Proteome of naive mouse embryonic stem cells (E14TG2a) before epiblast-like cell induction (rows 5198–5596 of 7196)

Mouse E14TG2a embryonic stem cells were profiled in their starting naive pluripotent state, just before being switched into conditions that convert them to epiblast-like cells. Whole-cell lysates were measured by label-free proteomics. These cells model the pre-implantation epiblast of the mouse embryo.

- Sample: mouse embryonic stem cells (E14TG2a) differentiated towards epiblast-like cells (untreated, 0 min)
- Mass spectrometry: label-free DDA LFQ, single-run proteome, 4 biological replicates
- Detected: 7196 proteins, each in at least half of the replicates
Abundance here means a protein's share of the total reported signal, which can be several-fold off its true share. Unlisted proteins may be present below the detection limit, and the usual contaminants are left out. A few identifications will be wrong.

- Shroom3 (Protein Shroom3) — 5.6 ppm
- Dmtn (Dematin) — 5.6 ppm
- Mcfd2 (Multiple coagulation factor deficiency protein 2 homolog) — 5.6 ppm
- Zfp977 (Zinc finger protein 977) — 5.6 ppm
- Enox2 (Ecto-NOX disulfide-thiol exchanger 2) — 5.6 ppm
- Lamb1 (Laminin subunit beta-1) — 5.6 ppm, seen in 3 of 4
- Pigg (Phosphatidylinositol glycan anchor biosynthesis, class G) — 5.6 ppm
- Dalrd3 (DALR anticodon-binding domain-containing protein 3) — 5.6 ppm
- Slc30a1 (Proton-coupled zinc antiporter SLC30A1) — 5.6 ppm
- Rnf169 (E3 ubiquitin-protein ligase RNF169) — 5.5 ppm
- Pot1 (Protection of telomeres protein 1) — 5.5 ppm
- Ino80e (INO80 complex subunit E) — 5.5 ppm, seen in 3 of 4
- Ccdc77 (Coiled-coil domain-containing protein 77) — 5.5 ppm
- Wdr91 (WD repeat-containing protein 91) — 5.5 ppm
- Sesn2 (Sestrin-2) — 5.5 ppm
- Aspa (Aspartoacylase) — 5.5 ppm
- Cenpt (Centromere protein T) — 5.5 ppm
- Magi1 (Membrane-associated guanylate kinase, WW and PDZ domain-containing protein 1) — 5.5 ppm
- Sfmbt1 (Scm-like with four MBT domains protein 1) — 5.5 ppm
- Tmem120a (Transmembrane protein 120A) — 5.5 ppm
- Ormdl2 (ORM1-like protein 2) — 5.5 ppm
- Wdsub1 (WD repeat, SAM and U-box domain-containing protein 1) — 5.5 ppm
- Txnrd3 (Thioredoxin reductase 3) — 5.5 ppm
- Arln (Sarcoplasmic/endoplasmic reticulum calcium ATPase regulator ARLN) — 5.5 ppm
- Gmds (GDP-mannose 4,6 dehydratase) — 5.5 ppm
- Rint1 (RAD50-interacting protein 1) — 5.5 ppm
- Rad17 (Cell cycle checkpoint protein RAD17) — 5.5 ppm
- Depdc7 (DEP domain-containing protein 7) — 5.5 ppm
- Ypel5 (Protein yippee-like 5) — 5.5 ppm
- Mideas (Mitotic deacetylase associated SANT domain protein) — 5.5 ppm
- Ebf2/Ebf3/Ebf1 (Transcription factor COE2) — 5.5 ppm
- Rpgrip1l (Protein fantom) — 5.5 ppm, seen in 2 of 4
- Tfap4 (Activator protein 4) — 5.5 ppm
- Scarb2 (Lysosome membrane protein 2) — 5.5 ppm
- Selenot (Thioredoxin reductase-like selenoprotein T) — 5.5 ppm
- Appbp2 (Amyloid protein-binding protein 2) — 5.5 ppm
- Pagr1a (PAXIP1-associated glutamate-rich protein 1A) — 5.5 ppm
- Hdac4 (Histone deacetylase 4) — 5.5 ppm
- Ccdc61 (Centrosomal protein CCDC61) — 5.5 ppm
- Ssbp3 (Single-stranded DNA-binding protein 3) — 5.5 ppm
- Sdhd (Succinate dehydrogenase [ubiquinone] cytochrome b small subunit, mitochondrial) — 5.4 ppm
- Surf1 (Surfeit locus protein 1) — 5.4 ppm
- Amd1/Amd2 (S-adenosylmethionine decarboxylase proenzyme 1) — 5.4 ppm
- Cdca7 (Cell division cycle-associated protein 7) — 5.4 ppm
- Ubtd1 (Ubiquitin domain-containing protein 1) — 5.4 ppm, seen in 2 of 4
- Tax1bp1 (Tax1-binding protein 1 homolog) — 5.4 ppm
- Zic3 (Zinc finger protein ZIC 3) — 5.4 ppm
- Unk (RING finger protein unkempt homolog) — 5.4 ppm
- Syap1 (Synapse-associated protein 1) — 5.4 ppm
- Cyth2 (Cytohesin-2) — 5.4 ppm
- Sigmar1 (Sigma non-opioid intracellular receptor 1) — 5.4 ppm
- Ccser2 (Serine-rich coiled-coil domain-containing protein 2) — 5.4 ppm, seen in 2 of 4
- Camk1d (Calcium/calmodulin-dependent protein kinase type 1D) — 5.4 ppm
- Garem1 (GRB2-associated and regulator of MAPK protein) — 5.4 ppm
- Zfp871 (Zinc finger protein 871) — 5.4 ppm
- Cenpo (Centromere protein O) — 5.4 ppm
- Myo19 (Unconventional myosin-XIX) — 5.4 ppm
- Slc38a4 (Sodium-coupled neutral amino acid transporter 4) — 5.4 ppm
- Zscan26 (Zinc finger and SCAN domain-containing protein 26) — 5.4 ppm
- Vrk2 (Serine/threonine-protein kinase VRK2) — 5.4 ppm
- Atp11b (Phospholipid-transporting ATPase IF) — 5.3 ppm
- Prdm10 (PR domain zinc finger protein 10) — 5.3 ppm
- Heatr5a (HEAT repeat-containing protein 5A) — 5.3 ppm
- Stx16 (Syntaxin-16) — 5.3 ppm
- Inpp5f (Phosphatidylinositide phosphatase SAC2) — 5.3 ppm
- Afap1 (Actin filament-associated protein 1) — 5.3 ppm, seen in 2 of 4
- Znf609 (Zinc finger protein 609) — 5.3 ppm
- Usp33 (Ubiquitin carboxyl-terminal hydrolase 33) — 5.3 ppm
- Stag3 (Cohesin subunit SA-3) — 5.3 ppm
- Mrtfb (Myocardin-related transcription factor B) — 5.3 ppm
- Tnfrsf22 (Tumor necrosis factor receptor superfamily, member 22) — 5.3 ppm
- Cradd (Death domain-containing protein CRADD) — 5.3 ppm
- Pcif1 (mRNA (2'-O-methyladenosine-N(6)-)-methyltransferase) — 5.3 ppm
- Ice2 (Little elongation complex subunit 2) — 5.3 ppm
- Thap11 (THAP domain-containing protein 11) — 5.3 ppm
- Rb1cc1 (RB1-inducible coiled-coil protein 1) — 5.3 ppm
- Ubap1 (Ubiquitin-associated protein 1) — 5.3 ppm
- Zdhhc13 (Palmitoyltransferase ZDHHC13) — 5.2 ppm
- Derpc (Decreased expression in renal and prostate cancer protein) — 5.2 ppm
- Plekhg3 (Pleckstrin homology domain-containing family G member 3) — 5.2 ppm
- Tstd3 (Thiosulfate sulfurtransferase/rhodanese-like domain-containing protein 3) — 5.2 ppm
- Telo2 (Telomere length regulation protein TEL2 homolog) — 5.2 ppm
- Trappc2l (Trafficking protein particle complex subunit 2-like protein) — 5.2 ppm
- Bin3 (Bridging integrator 3) — 5.2 ppm
- Tenm4 (Teneurin-4) — 5.2 ppm
- Mnd1 (Meiotic nuclear division protein 1 homolog) — 5.2 ppm
- Gps2 (G protein pathway suppressor 2) — 5.2 ppm
- Topors (E3 ubiquitin-protein ligase Topors) — 5.2 ppm
- Cdk8 (Cyclin-dependent kinase 8) — 5.2 ppm
- Ggcx (Vitamin K-dependent gamma-carboxylase) — 5.2 ppm
- Maco1 (Macoilin) — 5.2 ppm
- Clcn2 (Chloride channel protein 2) — 5.2 ppm
- Proser1 (Proline and serine-rich protein 1) — 5.2 ppm
- Cenpa (Histone H3-like centromeric protein A) — 5.2 ppm
- Rab22a (Ras-related protein Rab-22A) — 5.2 ppm
- Mif4gd (MIF4G domain-containing protein) — 5.2 ppm
- Ubald2 (UBA-like domain-containing protein 2) — 5.2 ppm
- Pus7l (Pseudouridylate synthase PUS7L) — 5.2 ppm
- Zfyve1 (Zinc finger FYVE domain-containing protein 1) — 5.2 ppm
- Atg2a (Autophagy-related protein 2 homolog A) — 5.2 ppm
- Brf2 (Transcription factor IIIB 50 kDa subunit) — 5.2 ppm
- Coq8b (Atypical kinase COQ8B, mitochondrial) — 5.2 ppm
- Ahcyl2 (Putative adenosylhomocysteinase 3) — 5.2 ppm
- Dxo (Decapping and exoribonuclease protein) — 5.1 ppm
- Zfp985 (Zinc finger protein 985) — 5.1 ppm
- Braf (Serine/threonine-protein kinase B-raf) — 5.1 ppm, seen in 2 of 4
- Erg28 (Ergosterol biosynthetic protein 28 homolog) — 5.1 ppm
- Phkb (Phosphorylase b kinase regulatory subunit beta) — 5.1 ppm
- Npc1 (NPC intracellular cholesterol transporter 1) — 5.1 ppm
- Nek1 (Serine/threonine-protein kinase Nek1) — 5.1 ppm
- Dock9 (Dedicator of cytokinesis 9) — 5.1 ppm
- Lman2l (VIP36-like protein) — 5.1 ppm
- Tmf1 (TATA element modulatory factor) — 5.1 ppm
- Sdcbp (Syntenin-1) — 5.1 ppm
- Pick1 (Galectin) — 5.1 ppm
- Rnf216 (E3 ubiquitin-protein ligase RNF216) — 5.1 ppm
- Stxbp1 (Syntaxin-binding protein 1) — 5.1 ppm
- Akap13 (A-kinase anchor protein 13) — 5.1 ppm
- Spg11 (Spatacsin) — 5.1 ppm
- Hsd17b8 ((3R)-3-hydroxyacyl-CoA dehydrogenase) — 5.1 ppm
- Pip5k1c (Phosphatidylinositol 4-phosphate 5-kinase type-1 gamma) — 5.1 ppm
- Ripk4 (Receptor-interacting serine/threonine-protein kinase 4) — 5.1 ppm, seen in 3 of 4
- Cct6b (T-complex protein 1 subunit zeta-2) — 5.1 ppm, seen in 3 of 4
- Tgm2 (Protein-glutamine gamma-glutamyltransferase 2) — 5.1 ppm
- Hs2st1 (Heparan sulfate 2-O-sulfotransferase 1) — 5.1 ppm
- Eri3 (ERI1 exoribonuclease 3) — 5.1 ppm
- Plekhg1 (Pleckstrin homology domain containing, family G (with RhoGef domain) member 1) — 5 ppm, seen in 2 of 4
- Yipf3 (Protein YIPF3) — 5 ppm
- Zfp640 — 5 ppm
- Cdyl (Chromodomain Y-like protein) — 5 ppm
- Pigu (GPI-anchor transamidase component PIGU) — 5 ppm
- Scrn1 (Secernin-1) — 5 ppm
- Camsap2 (Calmodulin-regulated spectrin-associated protein 2) — 5 ppm
- Wdr47 (WD repeat-containing protein 47) — 5 ppm
- Zfand6 (AN1-type zinc finger protein 6) — 5 ppm
- Synj1 (Synaptojanin-1) — 5 ppm
- Cfap298 (Cilia- and flagella-associated protein 298) — 5 ppm
- Cdc6 (Cell division control protein 6 homolog) — 5 ppm, seen in 3 of 4
- Taok2 (Serine/threonine-protein kinase TAO2) — 5 ppm
- Nthl1 (Endonuclease III-like protein 1) — 5 ppm
- Macrod1 (ADP-ribose glycohydrolase MACROD1) — 5 ppm
- Abl1 (Tyrosine-protein kinase ABL1) — 5 ppm
- Meioc (Meiosis-specific coiled-coil domain-containing protein MEIOC) — 5 ppm
- Timmdc1 (Complex I assembly factor TIMMDC1, mitochondrial) — 5 ppm
- Slbp (Histone RNA hairpin-binding protein) — 5 ppm
- Mapkap1 (Target of rapamycin complex 2 subunit MAPKAP1) — 5 ppm
- Stard5 (StAR-related lipid transfer protein 5) — 5 ppm
- Trmu (Mitochondrial tRNA-specific 2-thiouridylase 1) — 5 ppm
- Amotl2 (Angiomotin-like protein 2) — 4.9 ppm
- Zfp345 (Zinc finger protein 345) — 4.9 ppm
- Ints6l (Integrator complex subunit 6-like) — 4.9 ppm
- Fam210a (Protein FAM210A) — 4.9 ppm
- Ube2g2 (Ubiquitin-conjugating enzyme E2 G2) — 4.9 ppm
- Strada (STE20-related kinase adapter protein alpha) — 4.9 ppm, seen in 3 of 4
- Ptprf (Receptor-type tyrosine-protein phosphatase F) — 4.9 ppm
- Zfp384 (Zinc finger protein 384) — 4.9 ppm
- Q9CPS8 (Small membrane A-kinase anchor protein) — 4.9 ppm
- Aftph (Aftiphilin) — 4.9 ppm
- Actr6 (Actin-related protein 6) — 4.9 ppm, seen in 3 of 4
- Ints15 (Integrator complex subunit 15) — 4.9 ppm
- Becn1 (Beclin-1) — 4.9 ppm
- Rnf14 (E3 ubiquitin-protein ligase RNF14) — 4.9 ppm, seen in 3 of 4
- Atf2 (Cyclic AMP-dependent transcription factor ATF-2) — 4.9 ppm, seen in 3 of 4
- Usp1 (Ubiquitin carboxyl-terminal hydrolase 1) — 4.9 ppm
- Mthfr (Methylenetetrahydrofolate reductase (NADPH)) — 4.9 ppm
- Cdc42bpa (Serine/threonine-protein kinase MRCK alpha) — 4.9 ppm, seen in 2 of 4
- Rnf138 (E3 ubiquitin-protein ligase RNF138) — 4.9 ppm
- Gde1 (Glycerophosphodiester phosphodiesterase 1) — 4.9 ppm
- Gen1 (Flap endonuclease GEN homolog 1) — 4.9 ppm
- Uprt (Uracil phosphoribosyltransferase homolog) — 4.9 ppm, seen in 3 of 4
- Taf1b (TATA box-binding protein-associated factor RNA polymerase I subunit B) — 4.9 ppm
- Slc35f2 (Solute carrier family 35 member F2) — 4.9 ppm
- Srxn1 (Sulfiredoxin-1) — 4.9 ppm
- Rhog (Rho-related GTP-binding protein RhoG) — 4.9 ppm
- Gipc2 (PDZ domain-containing protein GIPC2) — 4.9 ppm
- Pex6 (Peroxisomal ATPase PEX6) — 4.9 ppm
- Ppp1r35 (Protein phosphatase 1 regulatory subunit 35) — 4.8 ppm
- Habp4 (Intracellular hyaluronan-binding protein 4) — 4.8 ppm
- Chd7 (Chromodomain-helicase-DNA-binding protein 7) — 4.8 ppm, seen in 3 of 4
- Ankrd49 (Ankyrin repeat domain-containing protein 49) — 4.8 ppm
- Rlig1 (RNA ligase 1) — 4.8 ppm
- Man1a2 (Mannosyl-oligosaccharide 1,2-alpha-mannosidase IB) — 4.8 ppm
- Nherf2 (Na(+)/H(+) exchange regulatory cofactor NHE-RF2) — 4.8 ppm
- Znf518b (Zinc finger protein 518B) — 4.8 ppm
- Btg3 (Protein BTG3) — 4.8 ppm
- Pex13 (Peroxisomal membrane protein PEX13) — 4.8 ppm
- Togaram1 (TOG array regulator of axonemal microtubules protein 1) — 4.8 ppm
- Sec61a2 (Protein transport protein Sec61 subunit alpha isoform 2) — 4.8 ppm
- Ndrg1 (Protein NDRG1) — 4.8 ppm
- Poglut3 (Protein O-glucosyltransferase 3) — 4.8 ppm
- Arb2a (Cotranscriptional regulator ARB2A) — 4.8 ppm
- Vps18 (Vacuolar protein sorting-associated protein 18 homolog) — 4.8 ppm
- Mllt1 (Btk-PH-domain binding protein) — 4.8 ppm, seen in 3 of 4
- Cab39l (Calcium-binding protein 39-like) — 4.8 ppm
- Cdkn2a (Tumor suppressor ARF) — 4.8 ppm
- Pggt1b (Geranylgeranyl transferase type-1 subunit beta) — 4.8 ppm
- Mtus1 (Microtubule-associated tumor suppressor 1 homolog) — 4.7 ppm
- Eps8l2 (Epidermal growth factor receptor kinase substrate 8-like protein 2) — 4.7 ppm
- Arhgef10l (Rho guanine nucleotide exchange factor 10-like protein) — 4.7 ppm
- Mical3 ([F-actin]-monooxygenase MICAL3) — 4.7 ppm
- Fig4 (Polyphosphoinositide phosphatase) — 4.7 ppm
- Agap3 (Arf-GAP with GTPase, ANK repeat and PH domain-containing protein 3) — 4.7 ppm
- Gpatch2 (G patch domain-containing protein 2) — 4.7 ppm
- Ryr3 (Ryanodine receptor 3) — 4.7 ppm
- Rab11fip4 (Rab11 family-interacting protein 4) — 4.7 ppm
- Cox7a1 (Cytochrome c oxidase subunit 7A1, mitochondrial) — 4.7 ppm
- Mbip (MAP3K12-binding inhibitory protein 1) — 4.7 ppm
- Mtnd1 (NADH-ubiquinone oxidoreductase chain 1) — 4.7 ppm
- Spindoc (Spindlin interactor and repressor of chromatin-binding protein) — 4.7 ppm
- Tmem160 (Transmembrane protein 160) — 4.7 ppm
- Ralgps2 (Ras-specific guanine nucleotide-releasing factor RalGPS2) — 4.7 ppm
- Med7 (Mediator of RNA polymerase II transcription subunit 7) — 4.7 ppm
- Alkbh6 (Probable RNA/DNA demethylase ALKBH6) — 4.7 ppm
- Cep72 (Centrosomal protein of 72 kDa) — 4.6 ppm
- Tfcp2 (Alpha-globin transcription factor CP2) — 4.6 ppm
- Nodal (Nodal) — 4.6 ppm
- Dpysl3 (Dihydropyrimidinase-related protein 3) — 4.6 ppm
- Uxs1 (UDP-glucuronic acid decarboxylase 1) — 4.6 ppm
- Q91WE4 (UPF0729 protein C18orf32 homolog) — 4.6 ppm, seen in 3 of 4
- Mief1 (Mitochondrial dynamics protein MID51) — 4.6 ppm
- Hivep1 (Zinc finger protein 40) — 4.6 ppm
- Myorg (Myogenesis-regulating glycosidase) — 4.6 ppm
- Rap1gap (Rap1 GTPase-activating protein 1) — 4.6 ppm, seen in 3 of 4
- Rexo1 (RNA exonuclease 1 homolog) — 4.6 ppm
- Slc31a1 (High affinity copper uptake protein 1) — 4.6 ppm, seen in 3 of 4
- Dpcd (Protein DPCD) — 4.6 ppm
- Pcbp4 (Poly(rC)-binding protein 4) — 4.6 ppm
- Caap1 (Caspase activity and apoptosis inhibitor 1) — 4.6 ppm
- Rnpc3 (RNA-binding region-containing protein 3) — 4.6 ppm
- Nek4 (Serine/threonine-protein kinase Nek4) — 4.6 ppm, seen in 2 of 4
- Nedd1 (Protein NEDD1) — 4.6 ppm
- Cep63 (Centrosomal protein of 63 kDa) — 4.6 ppm, seen in 3 of 4
- 2410002F23Rik (RIKEN cDNA 2410002F23 gene) — 4.6 ppm
- Ccp110 (Centriolar coiled-coil protein of 110 kDa) — 4.6 ppm
- Znf280d (Zinc finger protein 280D) — 4.6 ppm
- Pclaf (PCNA-associated factor) — 4.6 ppm, seen in 3 of 4
- Ercc5 (DNA excision repair protein ERCC-5) — 4.6 ppm
- Tnfrsf10b (Tumor necrosis factor receptor superfamily member 10B) — 4.6 ppm
- Capg (Macrophage-capping protein) — 4.5 ppm
- Rbm15b (Putative RNA-binding protein 15B) — 4.5 ppm
- Tmem14c (Transmembrane protein 14C) — 4.5 ppm
- Sptb (Spectrin beta chain, erythrocytic) — 4.5 ppm, seen in 2 of 4
- Clgn (Calmegin) — 4.5 ppm
- Lactb (Serine beta-lactamase-like protein LACTB, mitochondrial) — 4.5 ppm
- Hmg20b (SWI/SNF-related matrix-associated actin-dependent regulator of chromatin subfamily E member 1-related) — 4.5 ppm
- Dpysl5 (Dihydropyrimidinase-related protein 5) — 4.5 ppm
- Gprasp1 (G-protein coupled receptor-associated sorting protein 1) — 4.5 ppm
- Atg101 (Autophagy-related protein 101) — 4.5 ppm
- Anxa2 (Annexin A2) — 4.5 ppm
- Znf516 (Zinc finger protein 516) — 4.5 ppm
- Plcd1 (1-phosphatidylinositol 4,5-bisphosphate phosphodiesterase delta-1) — 4.5 ppm
- A4galt (Lactosylceramide 4-alpha-galactosyltransferase) — 4.5 ppm
- Suv39h2 (Histone-lysine N-methyltransferase SUV39H2) — 4.5 ppm
- Ano6 (Anoctamin-6) — 4.5 ppm
- Znf385a (Zinc finger protein 385A) — 4.5 ppm
- Selenbp2/Selenbp1 (Selenium-binding protein 2) — 4.5 ppm, seen in 3 of 4
- Slc35a4 — 4.5 ppm
- Lin9 (Protein lin-9 homolog) — 4.5 ppm, seen in 3 of 4
- Dtx2 (Probable E3 ubiquitin-protein ligase DTX2) — 4.5 ppm
- Parp12 (Protein mono-ADP-ribosyltransferase PARP12) — 4.5 ppm, seen in 3 of 4
- Ccdc90b (Coiled-coil domain-containing protein 90B, mitochondrial) — 4.5 ppm
- Ttc17 (Tetratricopeptide repeat protein 17) — 4.5 ppm, seen in 3 of 4
- Snta1 (Alpha-1-syntrophin) — 4.4 ppm
- Ift20 (Intraflagellar transport protein 20 homolog) — 4.4 ppm
- Tle5 (TLE family member 5) — 4.4 ppm
- Hormad1 (HORMA domain-containing protein 1) — 4.4 ppm
- Msantd4 (Myb/SANT-like DNA-binding domain-containing protein 4) — 4.4 ppm
- Cdca3 (Cell division cycle-associated protein 3) — 4.4 ppm
- Gm15091 (Predicted gene 15091) — 4.4 ppm
- Nradd (Death domain-containing membrane protein NRADD) — 4.4 ppm
- Tbc1d2 (TBC1 domain family member 2A) — 4.4 ppm, seen in 2 of 4
- Pvr (Poliovirus receptor) — 4.4 ppm
- Ptprj (Receptor-type tyrosine-protein phosphatase eta) — 4.4 ppm
- Klhl9 (Kelch-like protein 9) — 4.4 ppm
- Calr4 (Calreticulin) — 4.4 ppm, seen in 3 of 4
- Epn1 (Epsin-1) — 4.4 ppm, seen in 3 of 4
- Rpia (Ribose-5-phosphate isomerase) — 4.4 ppm
- Kmt5c (Histone-lysine N-methyltransferase KMT5C) — 4.4 ppm
- Trim26 (Tripartite motif-containing protein 26) — 4.4 ppm
- Acbd6 (Acyl-CoA-binding domain-containing protein 6) — 4.4 ppm
- Cdk5rap1 (Mitochondrial tRNA methylthiotransferase CDK5RAP1) — 4.4 ppm
- Rogdi (Protein rogdi homolog) — 4.4 ppm
- Akt1 (RAC-alpha serine/threonine-protein kinase) — 4.4 ppm, seen in 3 of 4
- Recql (ATP-dependent DNA helicase Q1) — 4.4 ppm
- Dnmt3l (DNA (cytosine-5)-methyltransferase 3-like) — 4.4 ppm
- Pik3c2a (Phosphatidylinositol 4-phosphate 3-kinase C2 domain-containing subunit alpha) — 4.3 ppm
- Pla2g6 (85/88 kDa calcium-independent phospholipase A2) — 4.3 ppm
- Nlrp4f (NACHT, LRR and PYD domains-containing protein 4F) — 4.3 ppm
- Rcbtb2 (RCC1 and BTB domain-containing protein 2) — 4.3 ppm
- Cox20 (Cytochrome c oxidase assembly protein COX20, mitochondrial) — 4.3 ppm, seen in 3 of 4
- Phlda3 (Pleckstrin homology-like domain family A member 3) — 4.3 ppm
- Mtus2 (Microtubule-associated tumor suppressor candidate 2 homolog) — 4.3 ppm, seen in 3 of 4
- Tlr2 (Toll-like receptor 2) — 4.3 ppm
- Tmem19 (Transmembrane protein 19) — 4.3 ppm
- Spata16 (Spermatogenesis-associated protein 16) — 4.3 ppm
- Q9CRC3 (UPF0235 protein C15orf40 homolog) — 4.3 ppm
- Tbk1 (Serine/threonine-protein kinase TBK1) — 4.3 ppm
- Trim59 (Tripartite motif-containing protein 59) — 4.3 ppm, seen in 3 of 4
- Acbd5 (Acyl-CoA-binding domain-containing protein 5) — 4.3 ppm
- Ankrd27 (Ankyrin repeat domain-containing protein 27) — 4.3 ppm
- Slc35b2 (Adenosine 3'-phospho 5'-phosphosulfate transporter 1) — 4.3 ppm
- Golph3l (Golgi phosphoprotein 3-like) — 4.3 ppm
- Cbfa2t2 (Protein CBFA2T2) — 4.3 ppm, seen in 3 of 4
- Nkapd1 (NKAP domain containing 1) — 4.3 ppm
- Cdk17 (Cyclin-dependent kinase 17) — 4.3 ppm
- Nol4l (Nucleolar protein 4-like) — 4.3 ppm
- Mis18a (Protein Mis18-alpha) — 4.3 ppm, seen in 3 of 4
- N4bp3 (NEDD4-binding protein 3) — 4.3 ppm
- Agpat5 (1-acyl-sn-glycerol-3-phosphate acyltransferase epsilon) — 4.3 ppm
- Aptx (Aprataxin) — 4.3 ppm
- Tmem109 (Voltage-gated monoatomic cation channel TMEM109) — 4.3 ppm
- Kdm1b (Lysine-specific histone demethylase 1B) — 4.3 ppm
- Slc39a7 (Zinc transporter SLC39A7) — 4.3 ppm
- Zfp444 (Zinc finger protein 444) — 4.3 ppm
- Mt-Cyb (Cytochrome b) — 4.3 ppm, seen in 3 of 4
- Rhox5 (Homeobox protein Rhox5) — 4.2 ppm
- Osbpl2 (Oxysterol-binding protein-related protein 2) — 4.2 ppm
- Tecpr1 (Tectonin beta-propeller repeat-containing protein 1) — 4.2 ppm
- Rela (Transcription factor p65) — 4.2 ppm
- Ggnbp2 (Gametogenetin-binding protein 2) — 4.2 ppm
- Nsd3 (Histone-lysine N-methyltransferase NSD3) — 4.2 ppm, seen in 3 of 4
- Bod1 (Biorientation of chromosomes in cell division protein 1) — 4.2 ppm
- Sh3pxd2a (SH3 and PX domain-containing protein 2A) — 4.2 ppm
- Med21 (Mediator of RNA polymerase II transcription subunit 21) — 4.2 ppm
- Zc3h8 (Zinc finger CCCH domain-containing protein 8) — 4.2 ppm
- Gtpbp3 (5-taurinomethyluridine-[tRNA] synthase subunit GTPB3, mitochondrial) — 4.2 ppm
- Gtf2ird1 (General transcription factor II-I repeat domain-containing protein 1) — 4.2 ppm
- Klhl42 (Kelch-like protein 42) — 4.2 ppm
- Kansl1 (KAT8 regulatory NSL complex subunit 1) — 4.2 ppm, seen in 3 of 4
- Tia1 (Cytotoxic granule associated RNA binding protein TIA1) — 4.2 ppm
- Rabl6 (Rab-like protein 6) — 4.2 ppm
- Spint1 (Kunitz-type protease inhibitor 1) — 4.2 ppm
- Casp6 (Caspase-6) — 4.2 ppm
- mt-Nd2 (NADH-ubiquinone oxidoreductase chain 2) — 4.1 ppm
- Map3k20 (Mitogen-activated protein kinase kinase kinase 20) — 4.1 ppm
- Cenpp (Centromere protein P) — 4.1 ppm
- Scoc (Short coiled-coil protein) — 4.1 ppm, seen in 2 of 4
- Pard6b (Partitioning defective 6 homolog beta) — 4.1 ppm
- Nkiras2 (NF-kappa-B inhibitor-interacting Ras-like protein 2) — 4.1 ppm
- R3hcc1l (Coiled-coil domain-containing protein R3HCC1L) — 4.1 ppm
- Xylb (Xylulose kinase) — 4.1 ppm, seen in 3 of 4
- Vil1 (Villin-1) — 4.1 ppm, seen in 2 of 4
- A630001G21Rik (RIKEN cDNA A630001G21 gene) — 4.1 ppm, seen in 3 of 4
- Bicd2 (Protein bicaudal D homolog 2) — 4.1 ppm
- Syvn1 (E3 ubiquitin-protein ligase synoviolin) — 4.1 ppm
- Nanog (Homeobox protein NANOG) — 4.1 ppm
- Slfn8 (Schlafen family member 8) — 4.1 ppm
- R3hdm1 (R3H domain containing 1) — 4.1 ppm
- Snapc4 (snRNA-activating protein complex subunit 4) — 4.1 ppm, seen in 3 of 4
- Rnaseh1 (Ribonuclease H1) — 4.1 ppm
- Cmc2 (COX assembly mitochondrial protein 2 homolog) — 4.1 ppm, seen in 2 of 4
- Pafah2 (Platelet-activating factor acetylhydrolase 2, cytoplasmic) — 4.1 ppm
- Ccndbp1 (Cyclin-D1-binding protein 1) — 4.1 ppm, seen in 3 of 4
- Neu1 (Sialidase-1) — 4.1 ppm
- Samd1 (Sterile alpha motif domain-containing protein 1) — 4 ppm
- Bag2 (BAG family molecular chaperone regulator 2) — 4 ppm, seen in 2 of 4
- Kank3 (KN motif and ankyrin repeat domain-containing protein 3) — 4 ppm
- Pex16 (Peroxisomal membrane protein PEX16) — 4 ppm
- Gprc5a (Retinoic acid-induced protein 3) — 4 ppm
- Slc9a1 (Sodium/hydrogen exchanger 1) — 4 ppm
- Q8BGC1 (UPF0489 protein C5orf22 homolog) — 4 ppm
- Fndc3b (Fibronectin type III domain-containing protein 3B) — 4 ppm
- Tti1 (TELO2-interacting protein 1 homolog) — 4 ppm
- Gm14444 (Predicted gene 14444) — 4 ppm
- Zbtb14 (Zinc finger and BTB domain-containing protein 14) — 4 ppm
- Cep162 (Centrosomal protein of 162 kDa) — 4 ppm, seen in 3 of 4
- Tbc1d25 (TBC1 domain family member 25) — 4 ppm
- Gpkow (G-patch domain and KOW motifs-containing protein) — 4 ppm
- Cmip (C-Maf-inducing protein) — 4 ppm
- Med31 (Mediator of RNA polymerase II transcription subunit 31) — 4 ppm
- Asf1b (Histone chaperone ASF1B) — 4 ppm
- Hras (GTPase HRas) — 4 ppm
- Nptxr (Neuronal pentraxin receptor) — 4 ppm
- Ccdc91 (Coiled-coil domain-containing protein 91) — 4 ppm
- Sike1 (Suppressor of IKBKE 1) — 3.9 ppm
- Nktr (NK-tumor recognition protein) — 3.9 ppm, seen in 3 of 4
- Thap12 (52 kDa repressor of the inhibitor of the protein kinase) — 3.9 ppm
- Stc2 (Stanniocalcin-2) — 3.9 ppm
- Rigi (Antiviral innate immune response receptor RIG-I) — 3.9 ppm
- Trp53i11 (Tumor protein p53-inducible protein 11) — 3.9 ppm, seen in 3 of 4
- Ifi30 (Gamma-interferon-inducible lysosomal thiol reductase) — 3.9 ppm, seen in 3 of 4
- Zfp808 (Zinc finger protein 808) — 3.9 ppm
- Zbtb48 (Zinc finger and BTB domain-containing protein 48) — 3.9 ppm
- Kctd3 (BTB/POZ domain-containing protein KCTD3) — 3.9 ppm
- Smap2 (Stromal membrane-associated protein 2) — 3.9 ppm
- Cdt1 (DNA replication factor Cdt1) — 3.9 ppm
- Alg3 (Dol-P-Man:Man(5)GlcNAc(2)-PP-Dol alpha-1,3-mannosyltransferase) — 3.9 ppm, seen in 2 of 4
- Hsd17b7 (3-keto-steroid reductase/17-beta-hydroxysteroid dehydrogenase 7) — 3.9 ppm
- Rapgef1 (CRK SH3-binding GNRP) — 3.9 ppm
- Man1b1 (Endoplasmic reticulum mannosyl-oligosaccharide 1,2-alpha-mannosidase) — 3.9 ppm
- Dapk3 (Death-associated protein kinase 3) — 3.9 ppm
- Trnau1ap (tRNA selenocysteine 1-associated protein 1) — 3.9 ppm
- Bet1l (BET1-like protein) — 3.9 ppm, seen in 3 of 4
- Fmnl2 (Formin-like protein 2) — 3.9 ppm, seen in 3 of 4
- Gls2 (Glutaminase liver isoform, mitochondrial) — 3.9 ppm
- Dnaaf2 (Protein kintoun) — 3.9 ppm
- Bcl7c (B-cell CLL/lymphoma 7 protein family member C) — 3.9 ppm
- Plekha1 (Pleckstrin homology domain-containing family A member 1) — 3.9 ppm
- Znhit2 (Zinc finger HIT domain-containing protein 2) — 3.9 ppm